## Proteome of cultured wild-type mouse cortical astrocytes [1-272 of 6528]

Astrocytes were isolated from the cerebral cortex of 7-day-old wild-type mice and grown for about two weeks in serum-containing medium until mature. This sample is a mock-treated wild-type control, exposed only to the transfection reagent. It served as the healthy reference for astrocytes from SOD1-G93A mice, a model of amyotrophic lateral sclerosis (ALS), in a study of the inflammation-related microRNA miR-146a.

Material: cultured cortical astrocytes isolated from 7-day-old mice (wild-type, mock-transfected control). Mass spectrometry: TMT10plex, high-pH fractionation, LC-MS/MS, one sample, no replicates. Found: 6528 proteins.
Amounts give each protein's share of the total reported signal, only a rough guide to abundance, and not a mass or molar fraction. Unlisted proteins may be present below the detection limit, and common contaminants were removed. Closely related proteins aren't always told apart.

  Plectin (Plec) [Q9QXS1] [0.68%]
  Filamin, alpha (FLNA) [B7FAU9] [0.6%]
  Filamin-B (Flnb) [Q80X90] [0.57%]
  Cytoplasmic dynein 1 heavy chain 1 (Dync1h1) [Q9JHU4] [0.53%]
  Microtubule-actin cross-linking factor 1 (MACF1) [B1ARU4] [0.45%]
  Myosin-9 (Myh9) [Q8VDD5] [0.45%]
  Spectrin alpha chain, non-erythrocytic 1 (SPTAN1) [A3KGU7] [0.42%]
  Vimentin (Vim) [P20152] [0.42%]
  Filamin-C (FLNC) [D3Z576] [0.36%]
  Annexin (ANXA6) [F8WIT2] [0.31%]
  Vinculin (Vcl) [Q64727] [0.31%]
  Protein Ahnak (AHNAK) [E9Q616] [0.3%]
  Myosin-10 (MYH10) [Q3UH59] [0.28%]
  Talin-1 (Tln1) [P26039] [0.28%]
  Spectrin beta chain, non-erythrocytic 1 (Sptbn1) [Q62261] [0.26%]
  Alpha-enolase (Eno1) [P17182] [0.25%]
  Pyruvate kinase PKM (Pkm) [P52480] [0.23%]
  Transgelin (Tagln) [P37804] [0.22%]
  Endoplasmin (Hsp90b1) [P08113] [0.21%]
  Protein disulfide-isomerase (P4hb) [P09103] [0.21%]
  Annexin A1 (Anxa1) [P10107] [0.2%]
  Protein Cald1 (CALD1) [E9QA15] [0.2%]
  Low density lipoprotein receptor-related protein 1 (LRP1) [A0A0R4J0I9] [0.19%]
  Elongation factor 2 (Eef2) [P58252] [0.18%]
  Transitional endoplasmic reticulum ATPase (Vcp) [Q01853] [0.18%]
  Annexin A2 (Anxa2) [P07356] [0.18%]
  Moesin (Msn) [P26041] [0.18%]
  Myoferlin (Myof) [Q69ZN7] [0.17%]
  Heat shock cognate 71 kDa protein (Hspa8) [P63017] [0.17%]
  Alpha-actinin-4 (ACTN4) [E9Q2W9] [0.17%]
  High density lipoprotein (HDL) binding protein, isoform CRA_d (HDLBP) [Q3U4Z7] [0.16%]
  Alpha actinin 1a (ACTN1) [A1BN54] [0.16%]
  Clathrin heavy chain (CLTC) [Q5SXR6] [0.16%]
  Glial fibrillary acidic protein (Gfap) [P03995] [0.16%]
  Protein disulfide-isomerase A4 (PDIA4) [A0A0R4J0Z1] [0.16%]
  Phosphoglycerate kinase 1 (Pgk1) [P09411] [0.16%]
  Calreticulin (CALR) [B2MWM9] [0.15%]
  Tropomyosin alpha-1 chain (TPM1) [E9Q448] [0.15%]
  A-kinase anchor protein 12 (Akap12) [Q9WTQ5] [0.15%]
  ATP synthase F(1) complex subunit alpha, mitochondrial (Atp5f1a) [Q03265] [0.15%]
  Peptidyl-prolyl cis-trans isomerase A (Ppia) [P17742] [0.15%]
  Protein disulfide-isomerase A3 (Pdia3) [P27773] [0.15%]
  Annexin A5 (Anxa5) [P48036] [0.15%]
  Heat shock 70 kDa protein 4 (HSPA4) [Q3U2G2] [0.15%]
  Serpin H1 (SERPINH1) [A0A140LHR4] [0.15%]
  Dystonin (Dst) [Q91ZU6] [0.14%]
  Endoplasmic reticulum chaperone BiP (Hspa5) [P20029] [0.14%]
  Fatty acid synthase (Fasn) [P19096] [0.14%]
  Fibronectin (FN1) [A0A087WQW8] [0.14%]
  Annexin A3 (Anxa3) [O35639] [0.14%]
  Ubiquitin-activating enzyme E1, Chr X (UBA1) [B9EHN0] [0.14%]
  Protein Serpinb9b (SERPINB9B) [Q9DAV6] [0.13%]
  Nestin (Nes) [Q6P5H2] [0.13%]
  L-lactate dehydrogenase (LDHA) [G5E8N5] [0.13%]
  T-complex protein 1 subunit epsilon (Cct5) [P80316] [0.13%]
  Argininosuccinate synthase (Ass1) [P16460] [0.13%]
  Glycogen phosphorylase, brain form (Pygb) [Q8CI94] [0.13%]
  Cullin-associated NEDD8-dissociated protein 1 (Cand1) [Q6ZQ38] [0.13%]
  Coatomer subunit alpha (Copa) [Q8CIE6] [0.13%]
  Calnexin (Canx) [P35564] [0.13%]
  Probable ubiquitin carboxyl-terminal hydrolase FAF-X (USP9X) [G3UY52] [0.13%]
  Ribosome-binding protein 1 (RRBP1) [A2AVJ7] [0.13%]
  WD repeat-containing protein 1 (Wdr1) [O88342] [0.12%]
  Protein disulfide-isomerase A6 (PDIA6) [Q3TML0] [0.12%]
  ATP-dependent 6-phosphofructokinase (PFKP) [Q8C605] [0.12%]
  Glucose-6-phosphate isomerase (Gpi) [P06745] [0.12%]
  Fascin (Fscn1) [Q61553] [0.12%]
  Galectin-1 (Lgals1) [P16045] [0.12%]
  E3 SUMO-protein ligase RanBP2 (Ranbp2) [Q9ERU9] [0.12%]
  Prelamin-A/C (Lmna) [P48678] [0.12%]
  Peroxiredoxin-1 (Prdx1) [P35700] [0.12%]
  E3 ubiquitin-protein ligase UBR4 (Ubr4) [A2AN08] [0.12%]
  Eukaryotic translation initiation factor 3 subunit A (Eif3a) [P23116] [0.11%]
  Bifunctional glutamate/proline--tRNA ligase (Eprs1) [Q8CGC7] [0.11%]
  Heat shock protein HSP 90-beta (Hsp90ab1) [P11499] [0.11%]
  Ezrin (Ezr) [P26040] [0.11%]
  Hexokinase 1, isoform CRA_f (HK1) [G3UVV4] [0.11%]
  Heat shock protein HSP 90-alpha (Hsp90aa1) [P07901] [0.11%]
  MICOS complex subunit MIC60 (IMMT) [E9PVS5] [0.11%]
  Talin-2 (TLN2) [E9PUM4] [0.11%]
  Stress-70 protein, mitochondrial (Hspa9) [P38647] [0.11%]
  Stress-induced-phosphoprotein 1 (Stip1) [Q60864] [0.11%]
  Cytosolic 10-formyltetrahydrofolate dehydrogenase (Aldh1l1) [Q8R0Y6] [0.11%]
  Creatine kinase B-type (Ckb) [Q04447] [0.1%]
  T-complex protein 1 subunit theta (Cct8) [P42932] [0.1%]
  L-lactate dehydrogenase B chain (Ldhb) [P16125] [0.1%]
  Elongation factor 1-alpha 1 (Eef1a1) [P10126] [0.1%]
  Transketolase (Tkt) [P40142] [0.1%]
  T-complex protein 1 subunit gamma (Cct3) [P80318] [0.1%]
  14-3-3 protein epsilon (Ywhae) [P62259] [0.1%]
  Stalled ribosome sensor GCN1 (Gcn1) [E9PVA8] [0.1%]
  Integrin beta-1 (Itgb1) [P09055] [0.1%]
  Cysteine and glycine-rich protein 1 (Csrp1) [P97315] [0.1%]
  Serpin B6 (Serpinb6a) [F8WIV2] [0.1%]
  Glutamate dehydrogenase 1, mitochondrial (Glud1) [P26443] [0.1%]
  Destrin (DSTN) [Q4FK36] [0.1%]
  Unconventional myosin-VI (MYO6) [E9Q175] [0.1%]
  Adenylyl cyclase-associated protein 1 (Cap1) [P40124] [0.1%]
  Staphylococcal nuclease domain-containing protein 1 (Snd1) [Q78PY7] [0.097%]
  Large ribosomal subunit protein uL18 (Rpl5) [P47962] [0.096%]
  Protein Utrn (UTRN) [E9Q6R7] [0.096%]
  Amine oxidase [flavin-containing] A (Maoa) [Q64133] [0.096%]
  6-phosphogluconate dehydrogenase, decarboxylating (Pgd) [Q9DCD0] [0.095%]
  Unconventional myosin-Ic (Myo1c) [Q9WTI7] [0.095%]
  Rho-associated protein kinase (ROCK2) [F8VPK5] [0.094%]
  Sodium/potassium-transporting ATPase subunit alpha-1 (Atp1a1) [Q8VDN2] [0.094%]
  Nucleoprotein TPR (Tpr) [F6ZDS4] [0.093%]
  Epoxide hydrolase 1 (EPHX1) [E9PWK1] [0.092%]
  Puromycin-sensitive aminopeptidase (Npepps) [Q11011] [0.091%]
  Alanine--tRNA ligase, cytoplasmic (Aars1) [Q8BGQ7] [0.091%]
  Ras GTPase-activating-like protein IQGAP1 (Iqgap1) [Q9JKF1] [0.09%]
  Heterogeneous nuclear ribonucleoproteins A2/B1 (Hnrnpa2b1) [O88569] [0.089%]
  ATP-citrate synthase (ACLY) [Q3V117] [0.088%]
  Coatomer subunit beta' (Copb2) [O55029] [0.088%]
  Protein Niban 2 (Niban2) [Q8R1F1] [0.087%]
  Malate dehydrogenase, mitochondrial (Mdh2) [P08249] [0.087%]
  Cation-independent mannose-6-phosphate receptor (Igf2r) [Q07113] [0.087%]
  Aconitate hydratase, mitochondrial (Aco2) [Q99KI0] [0.086%]
  60S ribosomal protein L4 (RPL4) [Q564E8] [0.086%]
  Tropomyosin alpha-3 chain (TPM3) [E9Q7Q3] [0.086%]
  Glutathione S-transferase Mu 1 (Gstm1) [P10649] [0.085%]
  Malate dehydrogenase, cytoplasmic (Mdh1) [P14152] [0.085%]
  Catenin beta-1 (Ctnnb1) [Q02248] [0.085%]
  DNA damage-binding protein 1 (Ddb1) [Q3U1J4] [0.084%]
  Nucleolin (Ncl) [P09405] [0.084%]
  UTP--glucose-1-phosphate uridylyltransferase (Ugp2) [Q91ZJ5] [0.084%]
  Rho GDP-dissociation inhibitor 1 (Arhgdia) [Q99PT1] [0.083%]
  Programmed cell death 6-interacting protein (Pdcd6ip) [Q9WU78] [0.083%]
  SEC23-interacting protein (SEC23IP) [G3X928] [0.083%]
  ATP synthase F(1) complex catalytic subunit beta, mitochondrial (Atp5f1b) [P56480] [0.082%]
  Microtubule-associated protein 1B (Map1b) [P14873] [0.082%]
  Early endosome antigen 1 (Eea1) [Q8BL66] [0.082%]
  T-complex protein 1 subunit eta (CCT7) [A0A0N4SV00] [0.081%]
  Actin-related protein 2/3 complex subunit 2 (Arpc2) [Q9CVB6] [0.081%]
  Tropomyosin beta chain (TPM2) [A2AIM4] [0.08%]
  Phosphoglucomutase-1 (Pgm1) [Q9D0F9] [0.08%]
  Thrombospondin-1 (Thbs1) [P35441] [0.08%]
  Cytoskeleton-associated protein 4 (Ckap4) [Q8BMK4] [0.079%]
  MCG10343, isoform CRA_b (SLC25A3) [G5E902] [0.079%]
  Kinesin-1 heavy chain (Kif5b) [Q61768] [0.079%]
  Elongation factor 1-gamma (EEF1G) [Q4FZK2] [0.079%]
  Leucine-rich PPR motif-containing protein, mitochondrial (Lrpprc) [Q6PB66] [0.079%]
  Cofilin-1 (Cfl1) [P18760] [0.079%]
  Nck-associated protein 1 (NCKAP1) [A2AS98] [0.079%]
  Neutral alpha-glucosidase AB (Ganab) [Q8BHN3] [0.079%]
  Large ribosomal subunit protein uL3 (Rpl3) [P27659] [0.078%]
  Collagen alpha-1(XII) chain (COL12A1) [E9PX70] [0.078%]
  E-selectin ligand 1 (GLG1) [Q53WR6] [0.077%]
  Glycerol-3-phosphate dehydrogenase, mitochondrial (Gpd2) [Q64521] [0.077%]
  Plastin-3 (Pls3) [Q99K51] [0.077%]
  Protein transport protein Sec31A (Sec31a) [Q3UPL0] [0.077%]
  Presequence protease, mitochondrial (Pitrm1) [Q8K411] [0.076%]
  Peptidyl-prolyl cis-trans isomerase FKBP10 (Fkbp10) [Q61576] [0.076%]
  Thioredoxin reductase 1, cytoplasmic (Txnrd1) [Q9JMH6] [0.075%]
  Importin subunit beta-1 (Kpnb1) [P70168] [0.075%]
  Isoleucine--tRNA ligase, cytoplasmic (Iars1) [Q8BU30] [0.075%]
  Drebrin (DBN1) [A0A0R4J1E3] [0.075%]
  Dehydrogenase/reductase SDR family member 1 (Dhrs1) [Q99L04] [0.075%]
  T-complex protein 1 subunit zeta (Cct6a) [P80317] [0.074%]
  Heat shock 70 kDa protein 4L (Hspa4l) [P48722] [0.074%]
  26S proteasome non-ATPase regulatory subunit 1 (Psmd1) [Q3TXS7] [0.074%]
  Peroxisomal multifunctional enzyme type 2 (Hsd17b4) [P51660] [0.074%]
  Myosin light polypeptide 6 (Myl6) [Q60605] [0.074%]
  Calpain-2 catalytic subunit (Capn2) [O08529] [0.074%]
  Catalase (Cat) [P24270] [0.073%]
  Sodium/potassium-transporting ATPase subunit alpha (ATP1A2) [Q3UHK5] [0.073%]
  Vacuolar protein sorting 35, isoform CRA_a (VPS35) [Q3TRJ1] [0.073%]
  T-complex protein 1 subunit delta (Cct4) [P80315] [0.073%]
  Pre-mRNA-processing-splicing factor 8 (Prpf8) [Q99PV0] [0.073%]
  Dynactin subunit 1 (DCTN1) [E9Q3M3] [0.073%]
  Protein Golgb1 (GOLGB1) [E9PVZ8] [0.073%]
  Dolichyl-diphosphooligosaccharide--protein glycosyltransferase subunit 1 (Rpn1) [Q91YQ5] [0.073%]
  Fermitin family homolog 2 (FERMT2) [A6X940] [0.073%]
  Plexin-B2 (Plxnb2) [B2RXS4] [0.073%]
  Heterogeneous nuclear ribonucleoprotein U (Hnrnpu) [Q8VEK3] [0.073%]
  NADH-ubiquinone oxidoreductase 75 kDa subunit, mitochondrial (Ndufs1) [Q91VD9] [0.072%]
  Peroxiredoxin 6 (PRDX6) [Q6GT24] [0.072%]
  Protein ERGIC-53 (Lman1) [Q9D0F3] [0.072%]
  26S proteasome non-ATPase regulatory subunit 2 (PSMD2) [Q3TKV1] [0.072%]
  Four and a half LIM domains protein 1 (FHL1) [A2AEX6] [0.072%]
  DNA topoisomerase 2-beta (Top2b) [Q64511] [0.071%]
  Cold shock domain-containing protein E1 (CSDE1) [Q3U1S6] [0.071%]
  Microtubule-associated protein 1A (MAP1A) [A2ARP8] [0.071%]
  Laminin subunit beta-1 (LAMB1) [E9QN70] [0.071%]
  Basement membrane-specific heparan sulfate proteoglycan core protein (HSPG2) [B1B0C7] [0.071%]
  Aspartate aminotransferase, mitochondrial (Got2) [P05202] [0.07%]
  Structural maintenance of chromosomes protein 1A (Smc1a) [Q9CU62] [0.07%]
  U5 small nuclear ribonucleoprotein 200 kDa helicase (Snrnp200) [Q6P4T2] [0.07%]
  ATP-dependent RNA helicase DDX1 (Ddx1) [Q91VR5] [0.07%]
  Fatty acid-binding protein, brain (FABP7) [E9Q0H6] [0.07%]
  26S proteasome non-ATPase regulatory subunit 3 (Psmd3) [P14685] [0.07%]
  Sphingosine-1-phosphate lyase 1 (Sgpl1) [Q8R0X7] [0.069%]
  Transaldolase (Taldo1) [Q93092] [0.069%]
  Insulin-degrading enzyme (IDE) [F6RPJ9] [0.069%]
  DnaJ heat shock protein family (Hsp40) member C13 (Dnajc13) [G3X922] [0.069%]
  Isocitrate dehydrogenase [NADP] cytoplasmic (Idh1) [O88844] [0.069%]
  Dihydropyrimidinase-related protein 2 (Dpysl2) [O08553] [0.069%]
  Integrin alpha-1 (Itga1) [Q3V3R4] [0.068%]
  UDP-glucose:glycoprotein glucosyltransferase 1 (Uggt1) [Q6P5E4] [0.068%]
  ENH isoform 1b (PDLIM5) [D9J2Z9] [0.068%]
  Coatomer subunit delta (Arcn1) [Q5XJY5] [0.068%]
  Glycine--tRNA ligase (Gars1) [Q9CZD3] [0.068%]
  Phosphoglycerate mutase (Pgam1) [Q3U7Z6] [0.067%]
  Long-chain-fatty-acid--CoA ligase ACSBG1 (Acsbg1) [Q99PU5] [0.067%]
  ADP/ATP translocase 1 (Slc25a4) [P48962] [0.067%]
  Tight junction protein ZO-1 (TJP1) [B9EHJ3] [0.067%]
  Pyruvate carboxylase (Pcx) [E9QPD7] [0.067%]
  Multifunctional protein CAD (Cad) [B2RQC6] [0.067%]
  Cytosol aminopeptidase (Lap3) [Q9CPY7] [0.067%]
  Aspartate--tRNA ligase, cytoplasmic (Dars1) [Q922B2] [0.067%]
  Tripeptidyl-peptidase 2 (Tpp2) [Q64514] [0.067%]
  Calumenin (Calu) [O35887] [0.067%]
  Dedicator of cytokinesis protein 7 (DOCK7) [A0A0U1RNK7] [0.066%]
  Band 4.1-like protein 2 (Epb41l2) [O70318] [0.066%]
  Proteasome adapter and scaffold protein ECM29 (Ecpas) [Q6PDI5] [0.066%]
  Small ribosomal subunit protein uS3 (Rps3) [P62908] [0.066%]
  NAD(P) transhydrogenase, mitochondrial (Nnt) [Q61941] [0.066%]
  Peptidyl-prolyl cis-trans isomerase B (Ppib) [P24369] [0.066%]
  Protein Agl (AGL) [F8VPN4] [0.065%]
  Small ribosomal subunit protein eS4 (Rps4x) [P62702] [0.065%]
  ATP-dependent RNA helicase A (DHX9) [A0A087WPL5] [0.065%]
  Leucine--tRNA ligase, cytoplasmic (Lars1) [Q8BMJ2] [0.065%]
  Huntingtin-interacting protein 1 (HIP1) [A0A0J9YUX9] [0.065%]
  Small ribosomal subunit protein eS1 (Rps3a) [P97351] [0.065%]
  Prolyl 4-hydroxylase subunit alpha-1 (P4ha1) [Q60715] [0.065%]
  Large ribosomal subunit protein eL6 (Rpl6) [P47911] [0.064%]
  Septin-9 (SEPT9) [A2A6U3] [0.064%]
  NADH-cytochrome b5 reductase 3 (Cyb5r3) [Q9DCN2] [0.064%]
  Alpha-mannosidase 2 (Man2a1) [P27046] [0.064%]
  E3 ubiquitin-protein ligase HECTD1 (HECTD1) [F8WIE5] [0.064%]
  von Willebrand factor A domain-containing protein 5A (Vwa5a) [Q99KC8] [0.063%]
  E3 ubiquitin-protein ligase NEDD4 (NEDD4) [B2RSC8] [0.063%]
  Catenin delta-1 (CTNND1) [E9Q8Z6] [0.063%]
  Kinectin (KTN1) [A0A087WQQ5] [0.063%]
  Tight junction protein 2 (Tjp2) [Q9Z0U1] [0.063%]
  Rab GDP dissociation inhibitor beta (Gdi2) [Q61598] [0.063%]
  AP-3 complex subunit beta-1 (Ap3b1) [Q9Z1T1] [0.063%]
  Septin-7 (SEPT7) [E9Q1G8] [0.063%]
  Unconventional myosin-Va (MYO5A) [D3YZ62] [0.063%]
  14-3-3 protein zeta/delta (Ywhaz) [P63101] [0.063%]
  Tropomyosin alpha-4 chain (Tpm4) [Q6IRU2] [0.063%]
  Actin-related protein 3 (ACTR3) [Q3ULF7] [0.063%]
  Prolyl endopeptidase (PREP) [Q543B9] [0.062%]
  Unconventional myosin-Ib (MYO1B) [E9Q580] [0.062%]
  Trifunctional enzyme subunit alpha, mitochondrial (Hadha) [Q8BMS1] [0.062%]
  Calcium-transporting ATPase (ATP2A2) [J3KMM5] [0.062%]
  Src substrate cortactin (Cttn) [Q60598] [0.062%]
  Citrate synthase, mitochondrial (Cs) [Q9CZU6] [0.062%]
  Major vault protein (MVP) [E9Q3X0] [0.061%]
  D-3-phosphoglycerate dehydrogenase (Phgdh) [Q61753] [0.061%]
  ATP synthase subunit gamma (ATP5C1) [A2AKU9] [0.061%]
  F-actin-capping protein subunit beta (Capzb) [P47757] [0.061%]
  Uveal autoantigen with coiled-coil domains and ankyrin repeats (UACA) [A0A0R4J0S7] [0.061%]
  Nuclear pore complex protein Nup93 (Nup93) [Q8BJ71] [0.061%]
  C-1-tetrahydrofolate synthase, cytoplasmic (Mthfd1) [Q922D8] [0.061%]
  Regulator of nonsense transcripts 1 (Upf1) [Q9EPU0] [0.06%]
  Structural maintenance of chromosomes protein (SMC3) [Q1HL32] [0.06%]
  Heterogeneous nuclear ribonucleoprotein U-like protein 2 (Hnrnpul2) [Q00PI9] [0.06%]
  N-alpha-acetyltransferase 15, NatA auxiliary subunit (NAA15) [G3X8Y3] [0.06%]
  60S acidic ribosomal protein P0 (E9Q070) [0.06%]
  26S protease regulatory subunit 6A (PSMC3) [A0A087WPH7] [0.059%]
  Microtubule-associated protein (MAP4) [A0A140T8T5] [0.059%]
  Intermembrane lipid transfer protein VPS13C (Vps13c) [Q8BX70] [0.059%]
  Cytoskeleton-associated protein 5 (CKAP5) [A0A0R4J0K2] [0.059%]
  Protein Nup205 (NUP205) [A0A0J9YUD5] [0.059%]
  Phosphopentomutase (Pgm2) [Q7TSV4] [0.059%]
  Eukaryotic translation initiation factor 5B (Eif5b) [Q05D44] [0.059%]
  Glucose-6-phosphate 1-dehydrogenase (G6PDX) [A3KG36] [0.059%]
  Protein flightless-1 homolog (Flii) [Q9JJ28] [0.059%]
  Importin-5 (Ipo5) [Q8BKC5] [0.058%]
  Succinate--CoA ligase [ADP-forming] subunit beta, mitochondrial (Sucla2) [Q9Z2I9] [0.058%]
  AP-2 complex subunit mu (Ap2m1) [P84091] [0.058%]

The top of the list is dominated by cytoskeletal and adhesion proteins such as plectin, filamins, vimentin, talin and vinculin, along with the astrocyte intermediate filament GFAP. Actomyosin proteins such as non-muscle myosins, transgelin and caldesmon also rank highly, which is common for astrocytes flattened on plastic in serum-containing medium. Because the values are summed reporter-ion intensities, very large proteins tend to rank higher than their molar amounts would suggest.